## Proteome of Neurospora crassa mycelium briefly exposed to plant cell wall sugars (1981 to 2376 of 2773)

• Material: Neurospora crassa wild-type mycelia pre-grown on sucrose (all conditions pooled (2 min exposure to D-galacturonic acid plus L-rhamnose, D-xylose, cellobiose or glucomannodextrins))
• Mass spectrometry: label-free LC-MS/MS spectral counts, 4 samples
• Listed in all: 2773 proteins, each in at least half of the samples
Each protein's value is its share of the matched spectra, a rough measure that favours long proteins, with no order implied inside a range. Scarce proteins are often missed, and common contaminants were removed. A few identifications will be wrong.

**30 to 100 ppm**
9G6.250 (Vacuolar membrane protease); acw-11 (Anchored cell wall protein 11); acw-2 (Anchored cell wall protein 2); acw-6 (Anchored cell wall protein 6); alf1 (Tubulin-folding cofactor B); ant-1 (Protein arginine N-methyltransferase 2); arg-13 (Amino-acid transporter arg-13); arp-5 (Chromatin remodeling complex subunit).
arp-8 (Chromatin remodeling complex subunit); Asm-1 (Cell pattern formation-associated protein asm-1); atp23 (Mitochondrial inner membrane protease atp23); B18D24.40 (Periodic tryptophan protein 2 homolog); B20D17.150 (Inosine triphosphate pyrophosphatase); bbp-1 (Branchpoint-bridging protein); bdp-2 (SAGA complex subunit Spt7); bek-2 (BEAK-2).
bni1 (Cytokinesis protein sepA); cat-3 (Catalase-3); cdc42 (Rho-type GTPase); cef-1 (Pre-mRNA-splicing factor cef-1); cgr-1 (rRNA-processing protein cgr-1); chs-3 (Chitin synthase 3); cia1 (Probable cytosolic iron-sulfur protein assembly protein 1); cia30 (Complex I intermediate-associated protein 30, mitochondrial).
clf-1 (Pre-mRNA-splicing factor clf-1); cog-6 (Conserved oligomeric Golgi complex subunit 6); col-26 (Fungal specific transcription factor); COQ3 (Ubiquinone biosynthesis O-methyltransferase, mitochondrial); cre-1 (DNA-binding protein cre-1); csn-1 (COP9 signalosome complex subunit 1); csn-2 (COP9 signalosome complex subunit 2); csn-5 (COP9 signalosome complex subunit 5).
csn-7a (COP9 signalosome complex subunit 7a); cyp-10 (Peptidyl-prolyl cis-trans isomerase-like 3); dak-1 (Dihydroxyacetone kinase 1); dbp-8 (ATP-dependent RNA helicase dbp-8); div-4 (cyclin-dependent kinase); dph-1 (2-(3-amino-3-carboxypropyl)histidine synthase subunit 1); eat-3 (AMI1 protein); EFM4 (Protein-lysine N-methyltransferase EFM4).
erg-1 (C-8 sterol isomerase); ero-1 (Endoplasmic reticulum oxidoreductin-1); fdh (Formate dehydrogenase); fmn1 (Riboflavin kinase); fmp-52 (Protein fmp-52, mitochondrial); gal-7 (Galactose-1-phosphate uridylyltransferase); gle-1 (mRNA export factor GLE1); gna-2 (Guanine nucleotide-binding protein alpha-2 subunit).
het-c (Glycine rich protein); hpth-1 (Ubiquitin ligase complex F-box protein GRR1); hse1 (Class E vacuolar protein-sorting machinery protein hse1); ilv-5 (Pyruvate decarboxylase); katG (Catalase-peroxidase); loc-1 (60S ribosomal subunit assembly/export protein loc-1); mcd-4 (GPI ethanolamine phosphate transferase 1); mrpl44 (Large ribosomal subunit protein mL53).
mrps12 (Small ribosomal subunit protein uS12m); mus-9 (Serine/threonine-protein kinase MEC1); NCS2 (Cytoplasmic tRNA 2-thiolation protein 2); NCU00089 (MYND domain-containing protein); NCU00183 (Protein arginine methyltransferase NDUFAF7); NCU00193 (Mannosyltransferase); NCU00242 (V-SNARE); NCU00260 (alcohol dehydrogenase (NADP(+))).
NCU00264 (Bola-like protein); NCU00303 (Smr domain-containing protein); NCU00308 (NOL1/NOP2/Sun domain family protein); NCU00337 (Nucleolar complex-associated protein 3); NCU00346 (EBDP2); NCU00404 (RNA processing factor 1); NCU00408 (C2H2-type domain-containing protein); NCU00411 (DUF1770-domain-containing protein).
NCU00419 (DNA-directed RNA polymerases I and III subunit RPAC2); NCU00427 (Enhancer of mRNA-decapping protein 3); NCU00444 (Transcription initiation factor TFIID subunit 14); NCU00446 (Acetoacetyl-CoA synthase); NCU00458 (Uncharacterized protein); NCU00469 (Alpha-tubulin suppressor protein Aats1); NCU00549 (Glutathione transferase omega-1); NCU00556 (RNA binding protein).
NCU00560 (Pre-rRNA-processing protein IPI3); NCU00622 (Cell polarity protein); NCU00696 (Class E vacuolar protein-sorting machinery protein HSE1); NCU00741 (gamma-glutamylcyclotransferase); NCU00771 (UBX domain-containing protein 7); NCU00813 (protein disulfide-isomerase); NCU00920 (Isoleucine--tRNA ligase, mitochondrial); NCU00995 (Uncharacterized protein).
NCU01013 (Delta-aminolevulinic acid dehydratase); NCU01024 (MICOS complex subunit MIC12); NCU01118 (SGS-domain-containing protein); NCU01119 (Terpene cyclase/mutase family member); NCU01319 (Kelch repeat protein); NCU01323 (Structural maintenance of chromosomes protein); NCU01337 (Dihydrofolate synthetase); NCU01393 (Class III chitinase).
NCU01399 (Short chain dehydrogenase/reductase family protein); NCU01419 (Quinone oxidoreductase); NCU01420 (Dienelactone hydrolase domain-containing protein); NCU01512 (Phenylalanine--tRNA ligase, mitochondrial); NCU01737 (Uncharacterized protein); NCU01739 (Cyclin-dependent protein kinase regulator pho80); NCU01745 (SPX domain-containing protein); NCU01748 (WW domain-containing protein).
NCU01766 (Uncharacterized protein); NCU01772 (DNA-directed RNA polymerase subunit beta); NCU01807 (Uncharacterized protein); NCU01822 (Vacuolar protein sorting-associated protein 29); NCU01907 (Syntaxin 5); NCU01913 (Pre-mRNA splicing factor); NCU01922 (S-adenosyl-L-methionine-dependent methyltransferase); NCU01967 (Elongator complex protein 6).
NCU01991 (Myb-like domain-containing protein); NCU02006 (Apopolysialoglycoprotein); NCU02012 (Zn(2)-C6 fungal-type domain-containing protein); NCU02036 (tRNA-splicing endonuclease); NCU02078 (Bromo domain-containing protein); NCU02108 (BolA domain-containing protein); NCU02115 (EF hand domain-containing protein); NCU02152 (RRM domain-containing protein).
NCU02169 (Protein cms1); NCU02191 (N-acetylgalactosaminide beta-1,3-galactosyltransferase); NCU02232 (DNA primase); NCU02270 (RINT-1 family protein); NCU02272 (Uncharacterized protein); NCU02291 (glutaryl-CoA dehydrogenase (ETF)); NCU02299 (Dehydrogenase FUB6); NCU02336 (Capsule associated protein).
NCU02353 (Ubiquitin thioesterase OTU); NCU02360 (Transmembrane protein UsgS); NCU02367 (Swiss Army Knife RNA repair protein HAD domain-containing protein); NCU02479 (Glutamine synthetase); NCU02544 (ABC transporter); NCU02561 (Uncharacterized protein); NCU02599 (Endoplasmic reticulum transmembrane protein); NCU02681 (Translocation protein).
NCU02809 (Uncharacterized protein); NCU02828 (Condensin complex subunit 2); NCU02830 (ADP-ribosylation factor GTPase-activating protein); NCU02899 (Maintenance of telomere capping protein 1); NCU02961 (Exonuclease); NCU03080 (Peptidase S54 rhomboid domain-containing protein); NCU03081 (Uncharacterized protein); NCU03133 (U3 small nucleolar RNA-associated protein 11).
NCU03168 (Probable aspartic-type endopeptidase OPSB); NCU03177 (Sco1); NCU03178 (PHD-type domain-containing protein); NCU03193 (Uncharacterized protein); NCU03223 (sn-1,2-diacylglycerol cholinephosphotransferase); NCU03226 (Y14 protein); NCU03261 (Splicing factor U2AF 23 kDa subunit); NCU03311 (Polyadenylation factor subunit CstF64).
NCU03319 (COPII-coated vesicle protein SurF4/Erv29); NCU03335 (ER associated DnaJ chaperone); NCU03338 (SAP domain-containing protein); NCU03362 (very-long-chain enoyl-CoA reductase); NCU03435 (RRM domain-containing protein); NCU03549 (Peroxin 22-like protein); NCU03558 (Mitochondrial ATP synthase epsilon chain domain-containing protein); NCU03605 (Amidohydrolase).
NCU03622 (UBA/TS-N domain-containing protein); NCU03696 (Nitroreductase); NCU03708 (Nicotinamide N-methyltransferase); NCU03731 (HAD superfamily hydrolase); NCU03749 (hydroxyacylglutathione hydrolase); NCU03756 (Aromatic amino acid aminotransferase 1); NCU03765 (3'-5' exonuclease/helicase); NCU03767 (Mitochondrial chaperone bcs1).
NCU03799 (Pre-mRNA-processing protein 45); NCU03800 (Endosomal cargo receptor); NCU03808 (RNA helicase); NCU03906 (BSD domain-containing protein); NCU03964 (Ataxin-10 homolog); NCU03981 (Elongation factor 1 alpha-like protein); NCU03995 (Oligosaccharyl transferase subunit); NCU04036 (Uncharacterized protein).
NCU04116 (DUF618 domain-containing protein); NCU04136 (Transcription initiation factor TFIID subunit); NCU04176 (Elongator complex protein 2); NCU04182 (Splicing factor 3b subunit 4); NCU04228 (Phytanoyl-CoA dioxygenase); NCU04270 (Btz domain-containing protein); NCU04329 (Cell wall biogenesis protein Mhp1); NCU04348 (Ribosome biogenesis protein).
NCU04376 (Uncharacterized protein); NCU04409 (Ankyrin repeat protein); NCU04415 (Stress response protein ish1); NCU04454 (Mannosyltransferase); NCU04461 (Transmembrane domain-containing protein); NCU04596 (GCS light chain); NCU04603 (RlpA-like protein double-psi beta-barrel domain-containing protein); NCU04651 (ER membrane protein complex subunit 2).
NCU04807 (Universal stress protein family domain-containing protein); NCU04832 (2-dehydropantoate 2-reductase); NCU04904 (S-adenosyl-L-methionine-dependent methyltransferase); NCU04946 (Mitochondrial outer membrane protein OM14 C-terminal domain-containing protein); NCU05136 (alpha-galactosidase); NCU05143 (Rds1); NCU05160 (ATP-dependent Zn protease); NCU05202 (Mitochondrial K+-H+ exchange-related-domain-containing protein).
NCU05224 (Uridine kinase); NCU05272 (TBC domain-containing protein); NCU05296 (Spindle pole body component); NCU05302 (GTP-binding protein Obg); NCU05345 (Zearalenone lactonase); NCU05459 (Mitochondrial AAA ATPase); NCU05521 (Protein YOP1); NCU05645 (U1 snRNP splicing complex subunit).
NCU05685 (MYB DNA-binding domain-containing protein); NCU05828 (Amidohydrolase-related domain-containing protein); NCU05891 (Arid/bright domain-containing protein); NCU05894 (U3 small nucleolar RNA-associated protein 6 N-terminal domain-containing protein); NCU05921 (BTB domain-containing protein); NCU05986 (Sucrase/ferredoxin domain-containing protein); NCU05991 (3-keto-steroid reductase); NCU06039 (WD repeat protein).
NCU06048 (40S ribosomal protein S30); NCU06061 (Oxidoreductase); NCU06062 (Aerobactin siderophore biosynthesis protein iucB); NCU06088 (Translation machinery-associated protein 16); NCU06102 (Uncharacterized protein); NCU06105 (ADP-ribosylation factor-binding protein GGA1); NCU06268 (Probable vacuolar protein sorting-associated protein 16 homolog); NCU06303 (Alcohol dehydrogenase).
NCU06318 (RNA helicase); NCU06332 (Alpha/beta hydrolase); NCU06348 (Inositol-1-monophosphatase); NCU06367 (Protein YIP); NCU06383 (UPF0075 domain-containing protein); NCU06413 (Uncharacterized protein); NCU06447 (Protein RER1); NCU06470 (CID domain-containing protein).
NCU06484 (AAA+ ATPase domain-containing protein); NCU06496 (Nucleolar 27S pre-rRNA processing Urb2/Npa2 C-terminal domain-containing protein); NCU06569 (AP-3 adaptor complex subunit beta); NCU06648 (Polarized growth protein Boi2); NCU06694 (Elongation of fatty acids protein); NCU06767 (Replication factor C subunit 1); NCU06790 (Peptidyl-tRNA hydrolase); NCU06821 (CRO1 protein).
NCU06839 (Rhomboid family protein); NCU06974 (Histidinol-phosphatase); NCU06989 (Senescence domain-containing protein); NCU07021 (Peptide chain release factor 3); NCU07041 (KRR1 small subunit processome component); NCU07060 (RING-type domain-containing protein); NCU07071 (Cell differentiation protein rcd1); NCU07072 (Delta(24)-sterol reductase).
NCU07264 (Ubiquitin-conjugating enzyme E2 2); NCU07273 (Bet v1-like protein); NCU07286 (Membrane-associated progesterone receptor component 1); NCU07321 (Magnesium-dependent phosphatase); NCU07330 (Transmembrane 9 superfamily member); NCU07352 (Globin-sensor domain-containing protein); NCU07379 (BZIP-type transcription factor); NCU07382 (U6 snRNA-associated Sm-like protein LSm2).
NCU07400 (CAP-Gly domain-containing protein); NCU07402 (Pyridoxal reductase); NCU07403 (Secretory component protein shr3); NCU07442 (aldehyde dehydrogenase (NAD(+))); NCU07507 (Complex 1 LYR protein domain-containing protein); NCU07514 (Transcription factor hoxa13); NCU07551 (U3 snoRNA associated); NCU07568 (HMG box domain-containing protein).
NCU07587 (Transcription factor SWI6); NCU07679 (Structural maintenance of chromosomes protein); NCU07757 (TBP-associated factor 6); NCU07773 (Thymidylate kinase); NCU07795 (DUF1665 domain-containing protein); NCU07846 (C2H2-type domain-containing protein); NCU07851 (Superoxide dismutase 1 copper chaperone); NCU07931 (Glyoxylate reductase).
NCU07942 (Uncharacterized protein); NCU08024 (Mannan polymerase II complex ANP1 subunit); NCU08026 (3' exoribonuclease); NCU08034 (Small nuclear ribonucleoprotein U); NCU08040 (NEDD8-activating enzyme E1 regulatory subunit); NCU08137 (37S ribosomal protein YMR-31, mitochondrial); NCU08158 (protein-tyrosine-phosphatase); NCU08268 (TOR signaling pathway regulator).
NCU08333 (Cysteine proteinase 1, mitochondrial); NCU08345 (Ubiquitin-conjugating enzyme E2 2); NCU08359 (Cytidine deaminase); NCU08364 (Choline sulfatase); NCU08382 (Peroxisomal half ABC transporter); NCU08427 (Replication factor C subunit 3); NCU08436 (Alpha/beta hydrolase); NCU08553 (DNA-directed RNA polymerase subunit).
NCU08561 (Succinate/fumarate mitochondrial transporter); NCU08599 (Uncharacterized protein); NCU08687 (Galactokinase); NCU08977 (Long-chain-alcohol oxidase); NCU08997 (Alkaline phosphatase); NCU09043 (Caleosin domain-containing protein); NCU09057 (LEA domain-containing protein); NCU09088 (CREG-like beta-barrel domain-containing protein).
NCU09098 (Tetracycline transporter); NCU09101 (Acetyl-coenzyme A transporter 1); NCU09182 (Stress responsive A/B barrel domain-containing protein); NCU09191 (Ribosome quality control complex subunit 2); NCU09192 (CDP-diacylglycerol--inositol 3-phosphatidyltransferase); NCU09216 (Dolichyl-diphosphooligosaccharide--protein glycosyltransferase subunit OST2); NCU09217 (Golgi reassembly stacking protein); NCU09219 (Dopey domain-containing protein).
NCU09222 (Uncharacterized protein); NCU09250 (COX assembly mitochondrial protein); NCU09259 (NTF2 domain-containing protein); NCU09300 (RNA polymerase II subunit A C-terminal domain phosphatase); NCU09317 (mRNA export factor MEX67); NCU09326 (Probable beta-glucosidase btgE); NCU09438 (Translation repressor/antiviral protein Ski3); NCU09462 (Uncharacterized protein).
NCU09536 (Reverse transcriptase domain-containing protein); NCU09540 (Methyltransferase domain-containing protein); NCU09673 (AP-2 complex subunit mu-1); NCU09703 (Alpha-acetolactate decarboxylase); NCU09711 (Vacuolar import and degradation protein 27); NCU09754 (ferroxidase); NCU09813 (SMT3); NCU09819 (Peptidyl-prolyl cis-trans isomerase-like 1).
NCU09821 (Oxidoreductase); NCU09980 (DUF255 domain-containing protein); NCU10035 (Chorismate synthase protein); NCU10036 (Golgi matrix protein); NCU10062 (WKF domain-containing protein); NCU10220 (Adenylate kinase isoenzyme 6 homolog); NCU10387 (Dimethylaniline monooxygenase); NCU10789 (Ubiquitin-protein ligase Sel1/Ubx2).
NCU11040 (DUF92 domain-containing protein); NCU11246 (Conserved oligomeric Golgi complex subunit 4); NCU11251 (Pre-mRNA splicing factor); NCU11313 (Signal peptidase complex subunit 1); NCU11324 (PX domain-containing protein); NCU11371 (COBW domain-containing protein 1); NCU11427 (CUE domain-containing protein); NCU16368 (D-serine dehydratase-like domain-containing protein).
NCU16397 (Nuclear polyadenylated RNA-binding protein Nab2); NCU16400 (Dynactin subunit); NCU16651 (Dihydrofolate reductase); NCU16657 (Tryptophan--tRNA ligase, mitochondrial); NCU16742 (Uncharacterized protein); NCU16769 (tRNA 4-demethylwyosine synthase (AdoMet-dependent)); NCU17058 (FF domain-containing protein); NCU17060 (DRAP deaminase).
nde-3 (NAD(P)H dehydrogenase 3); ndh-6 (NADH-ubiquinone oxidoreductase chain 6); nmr (Nitrogen metabolite repression protein nmr); nst-5 (SIR2 family histone deacetylase); nuc-2 (Ankyrin repeat protein nuc-2); nuo10.4 (NADH:ubiquinone oxidoreductase 10.4kD subunit); nuo14 (NADH dehydrogenase [ubiquinone] 1 alpha subcomplex subunit 13); nuo17.8 (NADH-ubiquinone oxidoreductase 17.8 kDa subunit, mitochondrial).
nuo20.9 (NADH-ubiquinone oxidoreductase 20.9 kDa subunit); nuo6.6 (NADH:ubiquinone oxidoreductase 6.6kD subunit); nuo9.5 (NADH-ubiquinone oxidoreductase 9.5 kDa subunit); nuo9.8 (NADH dehydrogenase [ubiquinone] 1 alpha subcomplex subunit 1); oxa-2 (OXA-2); pan-4 (Pantoate--beta-alanine ligase); pbd-1 (RSC complex subunit); pdx-4 (pyridoxal 5'-phosphate synthase).
pex12 (Peroxisome assembly protein 12); pod-4 (Kelch domain-containing protein-containing protein); pold-1 (DNA polymerase); ppi-2 (Peptidyl-prolyl cis-trans isomerase-like 2); ppi-5 (Peptidyl-prolyl cis-trans isomerase pin4); prk-10 (non-specific serine/threonine protein kinase); prk-11 (EKC/KEOPS complex subunit BUD32); prp-5 (Pre-mRNA-processing ATP-dependent RNA helicase prp-5).
qcr6 (Cytochrome b-c1 complex subunit 6, mitochondrial); ras-2 (Protein ras-2); rbg-40 (Serine/threonine-protein kinase RIO2); rcd-1-1 (Gasdermin-like protein rcd-1-1); ro-4 (Actin-like protein); ro-6 (Cytoplasmic dynein 1 intermediate chain 2); ro-7 (Ropy-7 protein); rpa-2 (Replication protein A-2).
rsm19 (Small ribosomal subunit protein uS19m); rsm27 (Small ribosomal subunit protein mS33); sec8 (Probable exocyst complex component sec8); sem-1 (Putative 26S proteasome complex subunit sem-1); set-3 (SET-3); slt-11 (Pre-mRNA-splicing factor slt-11); spb1 (AdoMet-dependent rRNA methyltransferase spb1); stk-1 (Serine/threonine-protein kinase bur1).
stk-27 (Ubiquinone biosynthesis protein); stk-4 (Serine/threonine-protein kinase ste20); stk-48 (Protein-serine/threonine kinase); stk-9 (non-specific serine/threonine protein kinase); thr-5 (L-allo-threonine aldolase); tim9 (Mitochondrial import inner membrane translocase subunit tim9); tom7 (TOM7); trax (TRAX).
trp-4 (Anthranilate phosphoribosyltransferase); utp25 (U3 small nucleolar RNA-associated protein 25); vma-7 (V-type proton ATPase subunit F); yos-9 (Protein OS-9 homolog).